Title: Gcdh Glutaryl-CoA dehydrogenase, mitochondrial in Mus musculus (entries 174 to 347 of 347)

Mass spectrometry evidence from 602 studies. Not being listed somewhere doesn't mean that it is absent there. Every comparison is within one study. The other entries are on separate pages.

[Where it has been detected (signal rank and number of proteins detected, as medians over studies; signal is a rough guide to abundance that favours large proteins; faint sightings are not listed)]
- preosteoclasts	rank 2900 of 5600 (1 study)
- IMG microglial cells	rank 3400 of 7700 (2 studies, 3100 to 3700)
- muscle stem cells	rank 3000 of 5900 (2 studies, 2700 to 3300)
- Hoxb8-derived macrophages	rank 2600 of 4300 (1 study)
- glomerular endothelial cells	rank 2500 of 4000 (1 study)
- GT1-7 cells	rank 2400 of 3700 (1 study)
- cultured microglia	rank 3400 of 7000 (1 study)
- prefrontal cortex	rank 3000 of 5600 (4 studies, 2000 to 3100)
- cancer-associated fibroblasts	rank 3000 of 5500 (1 study)
- pancreatic cancer cells	rank 3400 of 7100 (1 study)
- cortical GFP-negative cells	rank 2800 of 4700 (1 study)
- MutuDC cells	rank 3200 of 6400 (1 study)
- cortical neurons	rank 3100 of 5800 (6 studies, 2300 to 4100)
- preCFU-E bone marrow progenitors	rank 2700 of 4400 (1 study)
- posterior presomitic mesoderm	rank 3500 of 7400 (1 study)
- naive CD8+ T cells	rank 2700 of 4300 (1 study)
- blood progenitor cells	rank 3800 of 8300 (1 study)
- pericytes	rank 3000 of 5000 (1 study)
- liver endothelial cells	rank 2700 of 4100 (1 study)
- CD4+ T cells	rank 3600 of 7100 (7 studies, 1600 to 5000)
- retina	rank 3300 of 6100 (5 studies, 2600 to 4300)
- embryo head	rank 3700 of 7400 (1 study)
- NIH-3T3 cells	rank 3600 of 6800 (3 studies, 2600 to 3800)
- alveolar macrophages	rank 2800 of 4000 (1 study)
- head	rank 3400 of 5800 (1 study)
- calvarial osteoblasts	rank 3100 of 4800 (1 study)
- activated CD4+ T cells	rank 3200 of 4800 (1 study)
- primary neurons	rank 4400 of 9200 (1 study)
- MH22a cells	rank 3600 of 6300 (1 study)
- tenocytes	rank 3600 of 6200 (1 study)
- T cells	rank 3600 of 6100 (3 studies, 2700 to 3800)
- CD8+ T cells	rank 3900 of 6800 (9 studies, middle half 3500 to 4200)
- J774A.1 cells	rank 3600 of 5900 (1 study)
- colon (Mus musculus with Citrobacter rodentium)	rank 3300 of 4700 (1 study)
- paw skin	rank 4000 of 6900 (2 studies, 3900 to 4200)
- ML-1 cells	rank 4000 of 7000 (1 study)
- cytotoxic T cells	rank 4000 of 6800 (3 studies, 3500 to 4000)
- immortalized macrophages	rank 3400 of 4900 (1 study)
- bEnd.3 cells	rank 3600 of 5600 (1 study)
- liver sinusoidal endothelial cells	rank 3900 of 6500 (1 study)
- B cells	rank 4100 of 6800 (2 studies, 3100 to 5100)
- pancreatic cancer organoids	rank 3500 of 5100 (1 study)
- hematopoietic progenitor cells	rank 4100 of 6600 (1 study)
- spinal cord neural stem cells	rank 3700 of 5400 (1 study)
- AML cells	rank 3800 of 5600 (1 study)
- forearm bone	rank 4100 of 6400 (1 study)
- pelvis	rank 4100 of 6100 (1 study)
- γδT17 cells	rank 4100 of 6100 (1 study)
- blood myeloid cells	rank 4000 of 6000 (1 study)
- RAW264.7 cells	rank 4200 of 6200 (1 study)
- femur	rank 4300 of 6200 (1 study)
- B16-F10 cells	rank 4600 of 7400 (1 study)

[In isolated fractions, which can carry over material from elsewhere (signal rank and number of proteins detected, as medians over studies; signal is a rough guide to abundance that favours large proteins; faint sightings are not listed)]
- liver, cytoplasm	rank 160 of 6600 (1 study)
- liver, mitochondria	rank 88 of 1800 (8 studies, middle half 55 to 120)
- kidney tubular epithelial cells, mitochondria	rank 110 of 1400 (1 study)
- liver, nuclear extract	rank 280 of 6500 (1 study)
- kidney, mitochondria	rank 140 of 1600 (1 study)
- primary hepatocytes, insoluble fraction	rank 170 of 2200 (1 study)
- kidney, extracted fraction	rank 180 of 2300 (1 study)
- brown adipocytes, mitochondria	rank 240 of 3200 (1 study)
- liver, extracellular matrix	rank 240 of 2800 (1 study)
- liver, membranes	rank 300 of 3500 (1 study)
- mesothelial cells, membranes	rank 400 of 6000 (1 study)
- liver, extracellular vesicles	rank 220 of 1400 (1 study)
- heart, mitochondria	rank 250 of 1300 (7 studies, 220 to 530)
- kidney, nuclear extract	rank 610 of 7200 (1 study)
- skeletal muscle, mitochondria	rank 290 of 1000 (1 study)
- brown adipose tissue, mitochondria	rank 340 of 1300 (4 studies, 240 to 410)
- heart, membranes	rank 600 of 3800 (2 studies, 480 to 720)
- small intestinal epithelial cells, membranes	rank 870 of 6400 (1 study)
- heart, decellularized extracellular matrix	rank 560 of 2600 (1 study)
- liver, nucleus	rank 610 of 2800 (1 study)
- brain, mitochondria	rank 600 of 2500 (2 studies, 440 to 760)
- heart left ventricle, soluble fraction	rank 900 of 3800 (1 study)
- hepatic stellate cells, membranes	rank 1100 of 3900 (1 study)
- bone marrow, membranes	rank 1700 of 8500 (1 study)
- hippocampus, synaptosomes	rank 1700 of 8100 (1 study)
- gastrocnemius muscle, soluble fraction	rank 1300 of 4300 (1 study)
- cerebral cortex, synaptosomes	rank 1700 of 6400 (2 studies, 1400 to 1900)
- striatum, synaptosomes	rank 2000 of 7800 (1 study)

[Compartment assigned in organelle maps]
- mitochondrion	cortical neurons, liver, E14TG2a cells

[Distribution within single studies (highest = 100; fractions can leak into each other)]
- left ventricle 100, right ventricle 96, left atrium 50, right atrium 46
- liver 100, kidney 66, heart 60, lung 49, down to cerebellum 28
- liver 100, kidney 82, brain 31
- kidney 100, lung 5, spleen 1, thymus 1
- liver 100, kidney 67, brain 17
- liver 100, kidney 77, heart 47, gonadal adipose tissue 17, down to bone marrow 6
- dorsal spinal cord 100, dorsal root ganglion 59, sciatic nerve 56, paw skin 40
- fractions of 4T1 cells: blebbisomes 100, 2800 g pellet 56, motile vesicles 32, large extracellular vesicles 23

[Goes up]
- biceps femoris muscle of young mice; voluntary wheel running vs sedentary, male mice at ZT4: 1.7-fold (n=3)
- blastocysts from C57BL/6J female x PWK/PhJ male mice, cultured in vitro from 8-cell embryos vs full-grown oocytes of C57BL/6J female mice; blastocyst vs full-grown oocyte: 2-fold (n=2)
- brain of C57BL/6J mice; 4 weeks vs 1 week of age: 1.7-fold (n=9)
- decellularized extracellular matrix of colon from mice; DSS colitis day 80 vs healthy: 3.1-fold (n=5)
- mouse E14Tg2a embryonic stem cells; CHIR99021 only (PD0325901 withdrawn) for 3 days vs 2iL: 1.6-fold (n=3)
- kidney of C57BL/6J mice; 4 weeks vs 1 week of age: 3.8-fold (n=10)
- liver of male C57BL/6 mice; NPLC0393 vs no NPLC0393, both with CCl4: 1.6-fold (n=3)
- liver tissue of adult male C57BL/6N mice on a chow diet; IMT vs vehicle, both on a chow diet: 1.5-fold (n=3)
- liver of C57BL/6J mice; 4 weeks vs 1 week of age: 2.7-fold (n=10)
- cytoplasmic fraction of livers from 3-month-old C57BL/6 mice; p62 S351A knock-in vs p62 wild type, both with hepatocyte Atg7 knockout: 1.5-fold
- cytoplasmic fraction of livers from 3-month-old C57BL/6 mice; p62 T352A knock-in vs p62 wild type, both with hepatocyte Atg7 knockout: 2-fold
- allograft tumors of mouse melanoma cells grown in C57BL/6 mice; Ndufs4 knockout vs non-targeting control: 1.4-fold (n=4)
- oocytes isolated from mouse ovaries; postnatal day 5 vs day 2: 1.6-fold (n=6)
- primary hepatocytes isolated from liver of adult male C57BL/6NTac mice and 2D-cultured vs liver of adult male C57BL/6NTac mice; 24 h 2D culture of primary hepatocytes vs whole liver: 4.2-fold (n=8)
- subcutaneous white adipose tissue of male C57BL/6J mice; cold (5 °C) vs thermoneutral (30 °C), 3 weeks: 1.8-fold (n=5)

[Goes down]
- 3T3-L1 adipocytes differentiated in culture; Lactobacillus reuteri lysate vs untreated, day 8 of differentiation: quantified only in control day 8 (n=4)
- crude mitochondrial fraction from brown adipose tissue of adult mice; cold (6 °C) for 7 days vs thermoneutrality (30 °C): 1.7-fold (n=3)
- brown adipose tissue of adult mice; germline Ucp1 knockout vs wild type: 2-fold (n=8)
- EpCAM+ colonic epithelial cells sorted from distal colon of C57BL/6 mice; wild-type C. rodentium-attached cells (6 dpi) vs uninfected: 1.6-fold (n=3)
- EpCAM+ colonic epithelial cells sorted from distal colon of C57BL/6 mice; CRM12 C. rodentium-attached cells (6 dpi) vs uninfected: 1.5-fold (n=3)
- in vitro activated cytotoxic T lymphocytes from mouse, maintained in IL-2; Usp30 knockout vs wild type, IL-2 maintained: 3.2-fold (n=4)
- in vitro activated cytotoxic T lymphocytes from mouse, maintained in IL-2; Usp30 knockout vs wild type, both restimulated with anti-CD3 for 4.5 h: 3.8-fold (n=4)
- in vitro activated cytotoxic T lymphocytes from mouse, maintained in IL-2; Usp30 knockout vs wild type, both restimulated with anti-CD3 for 4.5 h plus cycloheximide: 3-fold (n=4)
- mouse embryonic fibroblasts and early iPSC colonies during reprogramming with Yamanaka factors; day 3 vs day 0 of reprogramming, wild-type: 1.8-fold (n=3)
- mouse embryonic stem cells (E14TG2a) differentiated towards epiblast-like cells; 48 h of epiblast-like cell induction vs untreated: 1.8-fold (n=4)
- mouse embryonic stem cells (E14TG2a) differentiated towards epiblast-like cells; 72 h of epiblast-like cell induction vs untreated: 2.3-fold (n=4)
- mouse E14Tg2a embryonic stem cells; serum/LIF steady state vs 2iL ground state: 3-fold (n=3)
- mouse E14Tg2a embryonic stem cells; epiblast-like stem cells (72 h) vs 2iL ground state: 1.9-fold (n=3)
- mouse E14Tg2a embryonic stem cells; 2iL to serum/LIF for 3 days vs 2iL: 1.7-fold (n=3)
- mouse E14Tg2a embryonic stem cells; 2iL to serum/LIF for 7 days vs 2iL: 1.7-fold (n=3)
- epiblast-like cells differentiated for 48 h from mouse J1 embryonic stem cells vs naive mouse J1 embryonic stem cells cultured in 2i/LIF; epiblast-like cells (48 h differentiation) vs naive embryonic stem cells, both wild type: 1.8-fold (n=3)
- mouse embryonic stem cell-derived gastruloids; 48 h vs 0 h: 1.8-fold (n=3)
- mouse embryonic stem cell-derived gastruloids; 72 h vs 0 h: 1.8-fold (n=3)
- mouse embryonic stem cell-derived gastruloids; 96 h vs 0 h: 1.8-fold (n=3)
- hearts of 26-day-old Bud23 fl/fl mice; Bud23 knockout (Mck-Cre) vs Cre-negative littermate control: 2-fold (n=3)
- ultrapure mitochondria isolated from hearts of 17-week-old mice; Ssbp1 knockout vs control: 1.7-fold (n=5)
- heart tissue of mice; heterozygous Chchd10 mutant knock-in vs wild type: 3-fold (n=4)
- Percoll-purified mitochondria from hearts of mice; Polrmt knockout vs control: 1.6-fold (n=9)
- Percoll-purified mitochondria from hearts of mice; Tfam knockout vs control: 2.1-fold (n=2)
- Percoll-purified mitochondria from hearts of mice; Mterf4 knockout vs control: 2.6-fold (n=4)
- Percoll-purified mitochondria from hearts of mice; Lrpprc knockout vs control: 2.1-fold (n=3)
- Percoll-purified mitochondria from hearts of mice; Twnk knockout vs control: 1.5-fold (n=3)
- heart tissue of mice; Barth syndrome model vs wild type, both given solvent: 6.9-fold (n=3)
- NP-40 soluble fraction of left ventricles of 14-17 week old mice; Rbm20 R636Q knock-in vs wild type: 1.3-fold (n=6)
- immortalized mouse macrophages with CRISPR MARCKS knockout; LPS (24 h) vs untreated, in MARCKS knockout cells: 1.7-fold (n=3)
- intestinal epithelial cells isolated from the colon of mice; wild-type Citrobacter rodentium infection vs uninfected: 1.4-fold (n=2)
- kidney of adult mice; unilateral ureteral obstruction vs sham operation: 15-fold (n=5)
- kidney of mice with hepatocyte-specific Uox deletion and control mice; liver-specific Uox knockout vs control: 1.5-fold (n=6)
- left ventricle of adult mice; high-fat diet, L-NAME and chronic hypoxia vs standard chow diet: 1.6-fold (n=5)
- liver of C57BL/6N-background mice; Apc/Smad4 intestinal cancer cachexia vs wild-type littermates, females: 1.5-fold (n=2)
- liver of C57BL/6N-background mice; Apc/Smad4 intestinal cancer cachexia vs wild-type littermates, males: 1.7-fold (n=2)
- liver of BALB/c nude mice; SEKI melanoma xenograft cachexia vs tumour-free controls, females: 1.4-fold (n=2)
- decellularized and ECM-enriched liver of C57BL/6 mice; MC38 liver metastases vs intact liver: 4.1-fold (n=4)
- liver of male C57BL/6 mice; CCl4 vs olive oil control: 1.5-fold (n=3)
- liver of LAP-tTA/tetO-MYC mice; MYC-driven hepatocellular carcinoma (MYC on) vs normal liver (MYC off): 2.4-fold (n=9)
- livers of adult female mice after 24 h fasting; hepatocyte Tsc1 knockout with RagA GTP vs wild type: 1.4-fold (n=4)
- liver of mice; advanced NASH (fibrotic) vs normal: 1.6-fold (n=8)
- cytoplasmic fraction of livers from 3-month-old C57BL/6 mice; hepatocyte-specific Atg7 knockout vs control: 2.4-fold
- cytoplasmic fraction of livers from 3-month-old C57BL/6 mice; hepatocyte Atg7 knockout with p62 S351A vs control: 1.6-fold
- mouse MBEC4 brain microvascular endothelial cells; low arginine vs normal arginine medium, both with GCN2iB: 1.6-fold (n=3)
- right ventricle of mice; Pkp2 conditional knockout vs control: 1.6-fold (n=5)
- right ventricle of adult mice; high-fat diet, L-NAME and chronic hypoxia vs standard chow diet: 1.8-fold (n=4)
- visceral white adipose tissue of adult male C57BL/6 mice; high-fat diet vs control diet: 1.8-fold (n=6)

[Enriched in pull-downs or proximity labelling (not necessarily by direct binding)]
- GST pull-downs from nuclear extracts of livers of adult male C57BL/6N mice; GST-Zfp697 pull-down vs GST alone: 24-fold (n=3)
- antibody-guided proximity-labeling pull-downs from mouse RAW264.7 macrophage cells; SSBP1 antibody vs PABPC1 antibody: 2.9-fold (n=3)

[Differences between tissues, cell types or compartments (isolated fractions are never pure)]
- Mus musculus; isolated brain endothelial cells vs full brain tissue: 1.5-fold higher (n=4)
- Mus musculus; distal vs proximal colon epithelium: 1.6-fold higher (n=4)
- Mus musculus; dorsal spinal cord vs dorsal root ganglia: 1.7-fold higher (n=6)
- FACS-sorted cells from mouse embryonic stem cell-derived gastruloids; BFP-positive vs reporter-negative cells: 2-fold higher (n=3)
- Mus musculus; kidney vs brain: 2.6-fold higher (n=2)
- Mus musculus; kidney vs brain: 3.8-fold higher (n=2)
- Mus musculus nuclear extract; kidney vs liver, ZT4: 2.4-fold lower (n=3)
- Mus musculus nuclear extract; kidney vs liver, ZT7: 1.9-fold lower (n=3)
- Mus musculus; abscess vs cortex, 10 days post infection: quantified only in Cortex 10 dpi (n=2)
- heart tissue of mice; left atrium vs left ventricle: 1.9-fold lower (n=3)
- Mus musculus; liver vs kidney: 1.6-fold higher (n=4)
- Mus musculus; liver vs brain: 3.2-fold higher (n=2)
- Mus musculus; liver vs brain: 5.7-fold higher (n=2)
- Mus musculus; lung vs kidney: 24-fold lower (n=3)
- Mus musculus nuclear extract; lung vs liver, ZT7: 23-fold lower (n=3)
- Mus musculus nuclear extract; lung vs liver, ZT10: 47-fold lower (n=3)
- Mus musculus; mesangial cells vs endothelial cells: 1.6-fold higher (n=5)
- heart tissue of mice; right atrium vs right ventricle: 2.1-fold lower (n=3)
- Mus musculus; thymus vs spleen: 1.7-fold lower (n=3)

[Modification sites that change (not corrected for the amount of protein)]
- S200 phosphorylation (Q60759): liver of mice; long-acting glucagon analogue vs vehicle, chow diet: 7.9-fold higher (n=4)